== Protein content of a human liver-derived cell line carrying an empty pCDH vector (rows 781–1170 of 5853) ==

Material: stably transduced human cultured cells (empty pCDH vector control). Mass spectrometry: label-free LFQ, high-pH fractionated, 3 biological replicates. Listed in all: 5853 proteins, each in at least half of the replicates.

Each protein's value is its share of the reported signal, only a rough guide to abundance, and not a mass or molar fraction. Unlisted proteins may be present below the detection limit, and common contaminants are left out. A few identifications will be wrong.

rank	gene	share (%)
781	RPL14	0.024
782	ALDOC	0.024
783	HSD17B12	0.024
784	MTDH	0.024
785	COX5A	0.024
786	ALCAM	0.024
787	UBAP2L	0.024
788	DYNC1I2	0.024
789	MYDGF	0.024
790	ARPC1B	0.024
791	XPNPEP1	0.024
792	PSMA2	0.024
793	PDXDC1	0.024
794	ATXN2L	0.024
795	EWSR1	0.024
796	RBM14	0.024
797	RAB14	0.024
798	DHX30	0.024
799	COPS4	0.024
800	ALDH9A1	0.024
801	SERPINB1	0.024
802	PDHB	0.024
803	SNU13	0.024
804	PRMT5	0.024
805	CYB5R3	0.024
806	PSMD12	0.024
807	SNRPA1	0.023
808	PPT1	0.023
809	MTHFD1L	0.023
810	RTCA	0.023
811	LMNB2	0.023
812	ACSL3	0.023
813	SF1	0.023
814	RPS27	0.023
815	CHMP4B	0.023
816	SLC2A3/SLC2A14	0.023
817	TOP1	0.023
818	PRKAR2A	0.023
819	CNN2	0.023
820	NQO1	0.023
821	DEK	0.023
822	GCC2	0.023
823	RCN2	0.023
824	DNM2	0.023
825	NSUN2	0.023
826	CTSD	0.023
827	CSRP1	0.023
828	TNPO1	0.023
829	UBQLN1	0.022
830	NCAPD2	0.022
831	FABP1	0.022
832	HEXB	0.022
833	TXNDC17	0.022
834	BSG	0.022
835	H2BC21/H2BC3/H2BC17/…	0.022
836	HSP90AB4P	0.022
837	TPP2	0.022
838	API5	0.022
839	PSMB5	0.022
840	AP1B1	0.022
841	TMED9	0.022
842	HNRNPUL2	0.022
843	TGM2	0.022
844	GEMIN5	0.022
845	EIF3K	0.022
846	CKAP5	0.022
847	HACD3	0.022
848	CEMIP2	0.022
849	RPA1	0.022
850	NUP205	0.022
851	DSTN	0.022
852	SUCLG1	0.022
853	MCFD2	0.022
854	DUT	0.022
855	OPA1	0.022
856	AMPD2	0.022
857	CSNK2A1/CSNK2A3	0.022
858	MTTP	0.022
859	PSME1	0.022
860	ASNS	0.022
861	PKN2	0.022
862	EDC4	0.022
863	UBA6	0.022
864	NUP214	0.022
865	SMC2	0.022
866	ATXN10	0.022
867	TARDBP	0.021
868	LANCL1	0.021
869	CMPK1	0.021
870	SKP1	0.021
871	SNRNP40	0.021
872	HSDL2	0.021
873	RAC1/RAC3	0.021
874	ADAR	0.021
875	ECI1	0.021
876	NT5DC1	0.021
877	EIF4H	0.021
878	SMU1	0.021
879	HNRNPUL1	0.021
880	PPA2	0.021
881	FKBP10	0.021
882	SBDS	0.021
883	MTCH2	0.021
884	CIAPIN1	0.021
885	CSTF2	0.021
886	NUP210	0.021
887	RBM39	0.021
888	CHD4	0.021
889	PCNP	0.021
890	CPT1A	0.021
891	UCHL5	0.021
892	UCHL3	0.021
893	IPO9	0.021
894	NFKB2	0.021
895	CCDC47	0.021
896	ACTB	0.021
897	TRMT10C	0.021
898	ACTR1A	0.021
899	LAMB1	0.021
900	DENND4A	0.021
901	SRP72	0.021
902	ATP5F1D	0.021
903	TSN	0.021
904	EIF3F	0.021
905	JPT1	0.021
906	CAPNS1	0.021
907	GGH	0.021
908	CORO1B	0.021
909	PMM2	0.021
910	PTMS	0.021
911	FNDC3B	0.021
912	SYNE1	0.021
913	DBNL	0.021
914	PDHA1	0.02
915	SMCHD1	0.02
916	TOMM22	0.02
917	PGM2	0.02
918	ECI2	0.02
919	PRPF6	0.02
920	APOE	0.02
921	DTYMK	0.02
922	DKC1	0.02
923	DIS3	0.02
924	LRRC47	0.02
925	LUC7L2	0.02
926	FAM50A	0.02
927	DHCR24	0.02
928	XRN2	0.02
929	DIAPH1	0.02
930	MOV10	0.02
931	LAMC1	0.02
932	SLC12A2	0.02
933	PDXK	0.02
934	DARS2	0.02
935	POLR2A	0.02
936	PPP2CB	0.02
937	SMC4	0.02
938	SAR1B	0.02
939	SMC3	0.02
940	NUTF2	0.02
941	SAFB2	0.02
942	LARP1	0.02
943	OSBP	0.02
944	EIF4A2	0.02
945	PFKL	0.02
946	JPT2	0.02
947	STAT2	0.02
948	VAPA	0.02
949	NT5C2	0.02
950	RALY	0.02
951	RAP1B/RAP1BL	0.02
952	SYAP1	0.02
953	TMOD3	0.02
954	RRS1	0.02
955	MAP2K2	0.02
956	MYO1B	0.019
957	NUP133	0.019
958	PPP1R2/PPP1R2B	0.019
959	TP53BP1	0.019
960	SNX1	0.019
961	MCTS1	0.019
962	PGP	0.019
963	BPNT1	0.019
964	U2AF1	0.019
965	EHD1	0.019
966	PPM1G	0.019
967	TJP1	0.019
968	MT-CO2	0.019
969	SNAP23	0.019
970	DAP3	0.019
971	MACROH2A1	0.019
972	PCBD1	0.019
973	SRPRB	0.019
974	AS3MT	0.019
975	OXA1L	0.019
976	PNP	0.019
977	CLUH	0.019
978	TACC2	0.019
979	USP5	0.019
980	AK4	0.019
981	SLC7A5	0.019
982	HINT1	0.019
983	SRP54	0.019
984	NEU1	0.019
985	ZNF326	0.019
986	SDHB	0.019
987	TIMM44	0.019
988	NCBP1	0.019
989	SERPINH1	0.019
990	VTA1	0.019
991	DYNC1LI1	0.019
992	AKR1B1	0.019
993	GNAI3	0.019
994	MTREX	0.019
995	NOLC1	0.019
996	DNAJA2	0.018
997	COLGALT1	0.018
998	HEATR1	0.018
999	NNT	0.018
1000	TIMMDC1	0.018
1001	DDX18	0.018
1002	SUCLG2	0.018
1003	NAP1L4	0.018
1004	RTRAF	0.018
1005	PIR	0.018
1006	SRP9	0.018
1007	SCFD1	0.018
1008	TECR	0.018
1009	TBCA	0.018
1010	ATAD3B	0.018
1011	RPL24	0.018
1012	EMC1	0.018
1013	SF3A3	0.018
1014	SRPRA	0.018
1015	OGT	0.018
1016	HSPA4L	0.018
1017	AP1G1	0.018
1018	RRM1	0.018
1019	TCOF1	0.018
1020	DDX27	0.018
1021	PPP6R3	0.018
1022	PSMD14	0.018
1023	COPZ1	0.018
1024	CALD1	0.018
1025	RAD50	0.018
1026	QPRT	0.018
1027	PACSIN2	0.018
1028	LRRFIP1	0.018
1029	DYNLL1	0.018
1030	AK2	0.018
1031	CPNE1	0.017
1032	NUP98	0.017
1033	VPS26A	0.017
1034	CNOT1	0.017
1035	SNRPD1	0.017
1036	EPS8L3	0.017
1037	OGDH	0.017
1038	CRKL	0.017
1039	KYAT3	0.017
1040	TFG	0.017
1041	ATP1B3	0.017
1042	SPAG9	0.017
1043	TBL3	0.017
1044	TRA2B	0.017
1045	LIN28B	0.017
1046	PSME2	0.017
1047	PEPD	0.017
1048	PPIE	0.017
1049	IDH3B	0.017
1050	NUP153	0.017
1051	LGALS3	0.017
1052	CD2AP	0.017
1053	HBS1L	0.017
1054	THRAP3	0.017
1055	RNPEP	0.017
1056	ARFGEF2	0.017
1057	SRP68	0.017
1058	SEC61A1	0.017
1059	DCTPP1	0.017
1060	KATNAL2	0.017
1061	ACIN1	0.017
1062	SQSTM1	0.017
1063	BZW1	0.017
1064	DNAJC3	0.017
1065	PMPCB	0.017
1066	FKBP2	0.017
1067	VASP	0.017
1068	NAT10	0.016
1069	SEC16A	0.016
1070	UBQLN2	0.016
1071	SLC25A11	0.016
1072	CNTN1	0.016
1073	SMC1A	0.016
1074	CLIP1	0.016
1075	MESD	0.016
1076	BOP1	0.016
1077	CBX5	0.016
1078	NOP2	0.016
1079	DPYSL2	0.016
1080	FTSJ3	0.016
1081	BLVRB	0.016
1082	CCAR1	0.016
1083	ATOX1	0.016
1084	CARS1	0.016
1085	AIP	0.016
1086	NQO2	0.016
1087	RBM25	0.016
1088	RPL37A	0.016
1089	HCCS	0.016
1090	THOP1	0.016
1091	CHCHD3	0.016
1092	DDX42	0.016
1093	ABCF2	0.016
1094	P3H1	0.016
1095	THOC2	0.016
1096	SLIRP	0.016
1097	HDAC2	0.016
1098	TMED5	0.016
1099	GNL3	0.016
1100	ADSS2	0.016
1101	NMT1	0.016
1102	SUPT5H	0.016
1103	SLK	0.016
1104	PSMD5	0.016
1105	RFC5	0.016
1106	ATP6V1B2	0.016
1107	MAGOHB	0.016
1108	SART1	0.016
1109	RBM4	0.016
1110	CPPED1	0.016
1111	PLAA	0.016
1112	LAMA5	0.016
1113	SEC23IP	0.016
1114	NIPSNAP1	0.016
1115	AIMP2	0.016
1116	SOD2	0.016
1117	AP3B1	0.016
1118	TBCE	0.016
1119	RPL35A	0.016
1120	SURF4	0.016
1121	DNAJB1	0.016
1122	RAB6A	0.016
1123	AKR1A1	0.015
1124	DSG2	0.015
1125	AFG3L2	0.015
1126	PGLS	0.015
1127	ERGIC1	0.015
1128	ZFR	0.015
1129	COPS3	0.015
1130	DHCR7	0.015
1131	UTP20	0.015
1132	CERS2	0.015
1133	NSDHL	0.015
1134	USP9X	0.015
1135	PSMB7	0.015
1136	SNW1	0.015
1137	UBE2V1	0.015
1138	LSM5	0.015
1139	DRG1	0.015
1140	EEF1E1	0.015
1141	BOLA2	0.015
1142	BZW2	0.015
1143	NDRG3	0.015
1144	GMFB	0.015
1145	PREP	0.015
1146	ANP32B	0.015
1147	NUDT21	0.015
1148	UBA3	0.015
1149	UNC45A	0.015
1150	PTPN11	0.015
1151	PPP2R1B	0.015
1152	SKIC8	0.015
1153	POF1B	0.015
1154	UMPS	0.015
1155	GNB2	0.015
1156	BCAS2	0.015
1157	SLC16A1	0.015
1158	RFC2	0.015
1159	HPRT1	0.015
1160	MYO1E	0.015
1161	SPR	0.015
1162	RRP12	0.015
1163	VPS29	0.015
1164	ECPAS	0.015
1165	PNN	0.015
1166	RPS23	0.015
1167	RAE1	0.015
1168	DNAAF5	0.015
1169	YBX3	0.015
1170	GLS	0.015